## Compounds identified in budwood of sweet orange trees from Florida orchards

Budwood of sweet orange trees was collected from orchards across central and South Florida and extracted with ethanol for LC-MS/MS. The sampled trees were infected and declining to different degrees, and included 'survivors' whose decline from year to year was relatively modest. Compounds were named by matching fragment spectra to reference libraries.

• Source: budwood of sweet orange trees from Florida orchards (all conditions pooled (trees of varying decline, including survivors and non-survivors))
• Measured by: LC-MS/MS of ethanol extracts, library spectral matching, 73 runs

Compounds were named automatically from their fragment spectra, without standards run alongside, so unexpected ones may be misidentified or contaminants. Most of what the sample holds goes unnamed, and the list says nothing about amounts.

metabolite	runs_seen_in
Feruloylputrescine	67/73
Feruloylagmatine	25/73
Phenylalanine	25/73
5-Demethylnobiletin	15/73
Scutellarein tetramethyl ether	15/73
Tyrosine	15/73
Vicenin 2	10/73
Citric acid	8/73
Isosakuranetin	6/73

The list is led by hydroxycinnamic acid amides such as feruloylputrescine and feruloylagmatine, alongside polymethoxylated flavones (5-demethylnobiletin, scutellarein tetramethyl ether) that are typical of citrus. Isosakuranetin and the flavone C-glycoside vicenin-2 are also known citrus flavonoids.